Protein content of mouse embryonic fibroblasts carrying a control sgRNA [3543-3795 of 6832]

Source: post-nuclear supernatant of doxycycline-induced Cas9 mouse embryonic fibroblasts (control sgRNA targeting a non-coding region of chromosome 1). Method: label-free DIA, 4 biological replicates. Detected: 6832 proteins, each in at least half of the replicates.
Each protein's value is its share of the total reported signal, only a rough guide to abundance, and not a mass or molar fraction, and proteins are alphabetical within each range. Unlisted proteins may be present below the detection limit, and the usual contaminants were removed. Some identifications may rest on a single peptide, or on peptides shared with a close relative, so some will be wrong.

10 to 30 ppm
Actin-binding LIM protein 1 (Ablim1) [Q8K4G5]
Putative adenosylhomocysteinase 3 (Ahcyl2) [Q68FL4]
Adenylate kinase isoenzyme 5 (Ak5) [Q920P5]
A-kinase anchor protein 8 (Akap8) [Q9DBR0]
Alpha-1,3/1,6-mannosyltransferase ALG2 (Alg2) [Q9DBE8]
Ankyrin repeat and KH domain containing 1 (Ankhd1) [E9PUR0]
Ankyrin repeat domain-containing protein 13A (Ankrd13a) [Q80UP5]
Brefeldin A-inhibited guanine nucleotide-exchange protein 2 (Arfgef2) [A2A5R2]
Rho GTPase-activating protein 17 (Arhgap17) [Q3UIA2]
AT-rich interactive domain-containing protein 5B (Arid5b) [Q8BM75]
Armadillo repeat-containing protein 6 (Armc6) [Q8BNU0]
Aryl hydrocarbon receptor nuclear translocator (Arnt) [P53762]
Activating signal cointegrator 1 complex subunit 1 (Ascc1) [Q9D8Z1]
Cyclic AMP-dependent transcription factor ATF-1 (Atf1) [P81269]
Lipid droplet-regulating VLDL assembly factor AUP1 (Aup1) [P70295]
Beta-1,3-glucosyltransferase (B3glct) [Q8BHT6]
2-oxoisovalerate dehydrogenase subunit alpha, mitochondrial (Bckdha) [P50136]
Bcl-2-like protein 1 (Bcl2l1) [Q64373]
Bromodomain-containing protein 7 (Brd7) [O88665]
BSD domain-containing protein 1 (Bsdc1) [Q80Y55]
18S rRNA (guanine-N(7))-methyltransferase (Bud23) [Q9CY21]
Calcium-regulated heat stable protein 1 (Carhsp1) [Q9CR86]
E3 ubiquitin-protein ligase CBL (Cbl) [P22682]
Chromobox protein homolog 1 (Cbx1) [P83917]
Coiled-coil domain-containing protein 86 (Ccdc86) [Q9JJ89]
Serine/threonine-protein kinase MRCK alpha (Cdc42bpa) [Q3UU96]
Serine/threonine-protein kinase MRCK beta (Cdc42bpb) [Q7TT50]
Cyclin-dependent kinase 13 (Cdk13) [Q69ZA1]
Citron Rho-interacting kinase (Cit) [P49025]
CLIP-associating protein 2 (Clasp2) [Q8BRT1]
CAP-Gly domain-containing linker protein 2 (Clip2) [Q9Z0H8]
Cytochrome c oxidase assembly factor 6 homolog (Coa6) [Q8BGD8]
Conserved oligomeric Golgi complex subunit 4 (Cog4) [Q8R1U1]
Conserved oligomeric Golgi complex subunit 8 (Cog8) [Q9JJA2]
Collectin-12 (Colec12) [Q8K4Q8]
COMM domain-containing protein 10 (Commd10) [Q8JZY2]
Coatomer subunit gamma-2 (Copg2) [Q9QXK3]
Carnitine O-palmitoyltransferase 1, liver isoform (Cpt1a) [P97742]
Cyclic AMP-responsive element-binding protein 1 (Creb1) [Q01147]
Cysteine-rich PDZ-binding protein (Cript) [O70333]
Homeobox protein cut-like 1 (Cux1) [P53564]
Cytohesin-3 (Cyth3) [O08967]
ATP-dependent DNA helicase DDX31 (Ddx31) [Q6NZQ2]
Probable ATP-dependent RNA helicase DDX52 (Ddx52) [Q8K301]
Deoxyguanosine kinase, mitochondrial (Dguok) [Q9QX60]
Dehydrogenase/reductase SDR family member 7 (Dhrs7) [Q9CXR1]
ATP-dependent RNA helicase DHX33 (Dhx33) [Q80VY9]
DnaJ homolog subfamily C member 24 (Dnajc24) [Q91ZF0]
Diphthine methyl ester synthase (Dph5) [Q9CWQ0]
Dual specificity protein phosphatase 3 (Dusp3) [Q9D7X3]
Protein ECT2 (Ect2) [Q07139]
Elongator complex protein 5 (Elp5) [Q99L85]
taurus) similar to Pregnancy zone protein, partial (ENSEMBL:ENSBTAP00000037665)
Histone acetyltransferase p300 (Ep300) [B2RWS6]
GTPase Era, mitochondrial (Eral1) [Q9CZU4]
Endoplasmic reticulum-Golgi intermediate compartment protein 2 (Ergic2) [Q9CR89]
FHF complex subunit HOOK interacting protein 2A (Fhip2a) [Q8CDM8]
Protein farnesyltransferase/geranylgeranyltransferase type-1 subunit alpha (Fnta) [Q61239]
Forkhead box protein K2 (Foxk2) [Q3UCQ1]
FERM domain-containing protein 8 (Frmd8) [Q3UFK8]
UDP-glucose 4-epimerase (Gale) [Q8R059]
N-acetylgalactosaminyltransferase 7 (Galnt7) [Q80VA0]
Guided entry of tail-anchored proteins factor 1 (Get1) [Q8K0D7]
ARF GTPase-activating protein GIT2 (Git2) [Q9JLQ2]
Glycerol kinase (Gk) [Q64516]
Dihydroxyacetone phosphate acyltransferase (Gnpat) [P98192]
Golgin subfamily A member 4 (Golga4) [Q91VW5]
General transcription factor IIE subunit 1 (Gtf2e1) [Q9D0D5]
General transcription factor 3C polypeptide 1 (Gtf3c1) [Q8K284]
Interferon-induced very large GTPase 1 (Gvin1) [Q80SU7]
HAUS augmin-like complex subunit 5 (Haus5) [Q9D786]
Histone deacetylase 3 (Hdac3) [O88895]
HIG1 domain family member 1A, mitochondrial (Higd1a) [Q9JLR9]
(3R)-3-hydroxyacyl-CoA dehydrogenase (Hsd17b8) [P50171]
Hydroxysteroid dehydrogenase-like protein 2 (Hsdl2) [Q2TPA8]
Phosphatidylinositol 3,4,5-trisphosphate 5-phosphatase 2 (Inppl1) [Q6P549]
Integrator complex subunit 4 (Ints4) [Q8CIM8]
IQ calmodulin-binding motif-containing protein 1 (Iqcb1) [Q8BP00]
IQ motif and SEC7 domain-containing protein 1 (Iqsec1) [Q8R0S2]
Interleukin-1 receptor-associated kinase 1 (Irak1) [Q62406]
Iron-sulfur cluster assembly enzyme ISCU (Iscu) [Q9D7P6]
Ubiquitin-like protein ISG15 (Isg15) [Q64339]
Protein jagunal homolog 1 (Jagn1) [Q5XKN4]
Kinesin family member 13B (Kif13b) [A0A286YCV9]
Kinesin-like protein KIF22 (Kif22) [Q3V300]
Kinesin-like protein KIF23 (Kif23) [E9Q5G3]
KIF-binding protein (Kifbp) [Q6ZPU9]
DNA/RNA-binding protein KIN17 (Kin) [Q8K339]
Krev interaction trapped protein 1 (Krit1) [Q6S5J6]
Kynurenine--oxoglutarate transaminase 3 (Kyat3) [Q71RI9]
Endoribonuclease LACTB2 (Lactb2) [Q99KR3]
EKC/KEOPS complex subunit Lage3 (Lage3) [Q9CR70]
Glutathione S-transferase LANCL1 (Lancl1) [O89112]
Probable leucine--tRNA ligase, mitochondrial (Lars2) [Q8VDC0]
Leucine carboxyl methyltransferase 1 (Lcmt1) [A2RTH5]
LIM domain-binding protein 1 (Ldb1) [P70662]
LIM domain-containing protein 2 (Limd2) [Q8BGB5]
VIP36-like protein (Lman2l) [P59481]
Lon protease homolog 2, peroxisomal (Lonp2) [Q9DBN5]
Lysyl oxidase homolog 1 (Loxl1) [P97873]
Lysophospholipid acyltransferase 5 (Lpcat3) [Q91V01]
Volume-regulated anion channel subunit LRRC8A (Lrrc8a) [Q80WG5]
Microtubule-associated protein 2 (Map2) [P20357]
MAP kinase-activated protein kinase 2 (Mapkapk2) [P49138]
Methyl-CpG-binding domain protein 2 (Mbd2) [Q9Z2E1]
Muscleblind-like protein 2 (Mbnl2) [Q8C181]
Calcium uniporter regulatory subunit MCUb, mitochondrial (Mcub) [Q810S1]
Mediator of RNA polymerase II transcription subunit 24 (Med24) [Q99K74]
7SK snRNA methylphosphate capping enzyme (Mepce) [Q8K3A9]
Protein-L-histidine N-pros-methyltransferase (Mettl9) [Q9EPL4]
Mitofusin-2 (Mfn2) [Q80U63]
Misshapen-like kinase 1 (Mink1) [Q9JM52]
MOB kinase activator 1A (Mob1a) [Q921Y0]
Large ribosomal subunit protein uL10m (Mrpl10) [Q3TBW2]
Large ribosomal subunit protein bL32m (Mrpl32) [Q9DCI9]
Large ribosomal subunit protein mL43 (Mrpl43) [Q99N89]
Small ribosomal subunit protein uS11m (Mrps11) [Q9DCA2]
Large ribosomal subunit protein mL66 (Mrps18a) [Q99N85]
Cytochrome c oxidase subunit 1 (Mtco1) [P00397]
Phosphatidylinositol-3,5-bisphosphate 3-phosphatase MTMR6 (Mtmr6) [Q8VE11]
Poly(A) RNA polymerase, mitochondrial (Mtpap) [Q9D0D3]
Diphosphomevalonate decarboxylase (Mvd) [Q99JF5]
Myosin regulatory light polypeptide 9 (Myl9) [Q9CQ19]
H/ACA ribonucleoprotein complex non-core subunit NAF1 (Naf1) [Q3UMQ8]
Nibrin (Nbn) [Q9R207]
Condensin-2 complex subunit H2 (Ncaph2) [Q8BSP2]
NADH dehydrogenase [ubiquinone] flavoprotein 3, mitochondrial (Ndufv3) [Q8BK30]
Serine/threonine-protein kinase Nek9 (Nek9) [Q8K1R7]
Negative elongation factor A (Nelfa) [Q8BG30]
Neurofibromin (Nf1) [Q04690]
Nuclear transcription factor, X-box binding-like 1 (Nfxl1) [E9Q8I7]
Protein NipSnap homolog 3B (Nipsnap3b) [Q9CQE1]
NF-kappa-B-activating protein (Nkap) [Q9D0F4]
Ribosome biogenesis protein NSA2 homolog (Nsa2) [Q9CR47]
Uridine diphosphate glucose pyrophosphatase NUDT14 (Nudt14) [Q9D142]
Tudor-interacting repair regulator protein (Nudt16l1) [Q8VHN8]
Nucleolar and spindle-associated protein 1 (Nusap1) [Q9ERH4]
Nuclear valosin-containing protein-like (Nvl) [Q9DBY8]
2-oxoglutarate and iron-dependent oxygenase domain-containing protein 3 (Ogfod3) [Q9D136]
Prolyl 3-hydroxylase 2 (P3h2) [Q8CG71]
Paralemmin-1 (Palm) [Q9Z0P4]
Protein mono-ADP-ribosyltransferase PARP12 (Parp12) [Q8BZ20]
Poly [ADP-ribose] polymerase 2 (Parp2) [O88554]
Pterin-4-alpha-carbinolamine dehydratase 2 (Pcbd2) [Q9CZL5]
Poly(rC)-binding protein 4 (Pcbp4) [P57724]
Prenylcysteine oxidase 1-like (Pcyox1l) [Q8C7K6]
Phosducin-like protein (Pdcl) [Q9DBX2]
Retinal rod rhodopsin-sensitive cGMP 3',5'-cyclic phosphodiesterase subunit delta (Pde6d) [O55057]
6-phosphogluconolactonase (Pgls) [Q9CQ60]
CDP-diacylglycerol--glycerol-3-phosphate 3-phosphatidyltransferase, mitochondrial (Pgs1) [Q8BHF7]
Phosphatase and actin regulator 4 (Phactr4) [Q501J7]
Polyhomeotic-like protein 2 (Phc2) [Q9QWH1]
Lysine-specific demethylase PHF2 (Phf2) [Q9WTU0]
Phosphatidylinositol 4-kinase alpha (Pi4ka) [E9Q3L2]
Phosphatidylinositol 3-kinase catalytic subunit type 3 (Pik3c3) [Q6PF93]
Serine/threonine-protein kinase N1 (Pkn1) [P70268]
1-phosphatidylinositol 4,5-bisphosphate phosphodiesterase gamma-1 (Plcg1) [Q62077]
Pleckstrin homology domain-containing family F member 2 (Plekhf2) [Q91WB4]
Phosphomannomutase 1 (Pmm1) [O35621]
DNA-directed RNA polymerase I subunit RPA49 (Polr1e) [Q8K202]
DNA-directed RNA polymerase II subunit RPB7 (Polr2g) [P62488]
DNA-directed RNA polymerase subunit (Polr3a) [B2RXC6]
Ribonuclease P protein subunit p29 (Pop4) [Q9CR08]
Peptidyl-prolyl cis-trans isomerase-like 3 (Ppil3) [Q9D6L8]
RelA-associated inhibitor (Ppp1r13l) [Q5I1X5]
Calcineurin subunit B type 1 (Ppp3r1) [Q63810]
Protein PRRC2B (Prrc2b) [Q7TPM1]
Protein-tyrosine kinase 2-beta (Ptk2b) [Q9QVP9]
Pumilio homolog 2 (Pum2) [Q80U58]
UPF0488 protein C8orf33 homolog (Q3U6N9)
Queuine tRNA-ribosyltransferase accessory subunit 2 (Qtrt2) [B8ZXI1]
Rab-like protein 3 (Rabl3) [Q9D4V7]
DNA repair protein RAD51 homolog 1 (Rad51) [Q08297]
Pre-mRNA-splicing factor RBM22 (Rbm22) [Q8BHS3]
RNA-binding protein 33 (Rbm33) [Q9CXK9]
RNA-binding protein 42 (Rbm42) [Q91V81]
RNA-binding protein 7 (Rbm7) [Q9CQT2]
RNA-binding motif protein, X-linked 2 (Rbmx2) [Q8R0F5]
RCC1 and BTB domain-containing protein 2 (Rcbtb2) [Q99LJ7]
REST corepressor 1 (Rcor1) [Q8CFE3]
Receptor expression-enhancing protein 5 (Reep5) [Q60870]
Mitochondrial Rho GTPase 2 (Rhot2) [Q8JZN7]
RAD50-interacting protein 1 (Rint1) [Q8BZ36]
Serine/threonine-protein kinase RIO1 (Riok1) [Q922Q2]
Receptor-interacting serine/threonine-protein kinase 3 (Ripk3) [Q9QZL0]
Rho family-interacting cell polarization regulator 1 (Ripor1) [Q68FE6]
Regulator of microtubule dynamics protein 3 (Rmdn3) [Q3UJU9]
E3 ubiquitin-protein ligase RNF126 (Rnf126) [Q91YL2]
E3 ubiquitin-protein ligase BRE1A (Rnf20) [Q5DTM8]
RING finger protein 214 (Rnf214) [Q8BFU3]
Tyrosine-protein kinase transmembrane receptor ROR2 (Ror2) [Q9Z138]
RNA polymerase II-associated protein 1 (Rpap1) [Q80TE0]
Ribose-5-phosphate isomerase (Rpia) [P47968]
Large ribosomal subunit protein uL30-like 1 (Rpl7l1) [Q9D8M4]
Ribonuclease P protein subunit p25-like protein (Rpp25l) [Q99JH1]
Regulatory-associated protein of mTOR (Rptor) [Q8K4Q0]
Pseudouridylate synthase RPUSD4, mitochondrial (Rpusd4) [Q9CWX4]
RNA polymerase I-specific transcription initiation factor RRN3 (Rrn3) [B2RS91]
Ribosomal RNA processing protein 1 homolog A (Rrp1) [P56183]
Protein SAAL1 (Saal1) [Q9D2C2]
Sarcosine dehydrogenase, mitochondrial (Sardh) [Q99LB7]
Scavenger receptor class B member 1 (Scarb1) [Q61009]
Syndecan-1 (Sdc1) [P18828]
Sentrin-specific protease 1 (Senp1) [P59110]
Histone-lysine N-methyltransferase SETD7 (Setd7) [Q8VHL1]
Solute carrier family 12 member 7 (Slc12a7) [Q9WVL3]
Neutral amino acid transporter A (Slc1a4) [O35874]
Mitochondrial glutamate carrier 1 (Slc25a22) [Q9D6M3]
Proton-coupled zinc antiporter SLC30A9, mitochondrial (Slc30a9) [Q5IRJ6]
Solute carrier family 35 member E1 (Slc35e1) [Q8CD26]
SAFB-like transcription modulator (Sltm) [Q8CH25]
SWI/SNF-related matrix-associated actin-dependent regulator of chromatin subfamily D member 3 (Smarcd3) [Q6P9Z1]
Essential MCU regulator, mitochondrial (Smdt1) [Q9DB10]
Vacuolar-sorting protein SNF8 (Snf8) [Q9CZ28]
Small nuclear ribonucleoprotein F (Snrpf) [P62307]
Alpha-1-syntrophin (Snta1) [Q61234]
Transcription factor Sp1 (Sp1) [O89090]
Kinetochore protein Spc25 (Spc25) [Q3UA16]
Stromal interaction molecule 2 (Stim2) [P83093]
Serine/threonine-protein kinase 38 (Stk38) [Q91VJ4]
CST complex subunit STN1 (Stn1) [Q8K2X3]
Transcription elongation factor SPT4-A (Supt4h1a/Supt4h1b) [P63271]
Synaptogyrin-2 (Syngr2) [O55101]
Translational activator of cytochrome c oxidase 1 (Taco1) [Q8K0Z7]
RISC-loading complex subunit TARBP2 (Tarbp2) [P97473]
Serine/threonine-protein kinase TBK1 (Tbk1) [Q9WUN2]
Telomere length regulation protein TEL2 homolog (Telo2) [Q9DC40]
Complex I assembly factor TIMMDC1, mitochondrial (Timmdc1) [Q8BUY5]
Transmembrane 9 superfamily member 1 (Tm9sf1) [Q9DBU0]
Membralin (Tmem259) [Q8CIV2]
Sigma intracellular receptor 2 (Tmem97) [Q8VD00]
Tumor necrosis factor receptor superfamily member 10B (Tnfrsf10b) [Q9QZM4]
E3 ubiquitin-protein ligase TRIM32 (Trim32) [Q8CH72]
E3 ubiquitin-protein ligase TRIM33 (Trim33) [Q99PP7]
Activating signal cointegrator 1 (Trip4) [Q9QXN3]
tRNA methyltransferase 10 homolog A (Trmt10a) [Q8C1Z8]
tRNA (adenine(58)-N(1))-methyltransferase non-catalytic subunit TRM6 (Trmt6) [Q8CE96]
Tetraspanin-31 (Tspan31) [Q9CQ88]
Tetratricopeptide repeat protein 39B (Ttc39b) [Q8BYY4]
Ubiquitin carboxyl-terminal hydrolase 24 (Usp24) [B1AY13]
U3 small nucleolar RNA-associated protein 4 homolog (Utp4) [Q8R2N2]
Deubiquitinating protein VCPIP1 (Vcpip1) [Q8CDG3]
Vacuolar protein sorting-associated protein 28 homolog (Vps28) [Q9D1C8]
Vacuolar protein sorting-associated protein 33A (Vps33a) [Q9D2N9]
Serine/threonine-protein kinase VRK2 (Vrk2) [Q8BN21]
Ribosome biogenesis protein WDR12 (Wdr12) [Q9JJA4]
WD repeat-containing protein 48 (Wdr48) [Q8BH57]
WD repeat-containing protein 55 (Wdr55) [Q9CX97]
5'-3' exoribonuclease 1 (Xrn1) [P97789]
Zinc finger CCCH domain-containing protein 13 (Zc3h13) [E9Q784]
AN1-type zinc finger protein 6 (Zfand6) [Q9DCH6]
Zinc finger MYM-type protein 2 (Zmym2) [Q9CU65]
Zinc finger SWIM domain-containing protein 8 (Zswim8) [Q3UHH1]